Title: N-Carbamoylalanine

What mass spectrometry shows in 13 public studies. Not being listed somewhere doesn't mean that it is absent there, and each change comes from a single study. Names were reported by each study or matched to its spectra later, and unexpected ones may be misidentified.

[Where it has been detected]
blood plasma (Homo sapiens)  7 studies
feces (Homo sapiens)  2 studies
urine (Homo sapiens)  2 studies
blood serum (Homo sapiens)  1 study
blood serum (Homo sapiens with Plasmodium falciparum)  1 study
cecum (Mus musculus with Escherichia coli)  1 study
cecal contents (Mus musculus)  1 study
colon mucosa (Mus musculus)  1 study
feces (microbial community with Homo sapiens)  1 study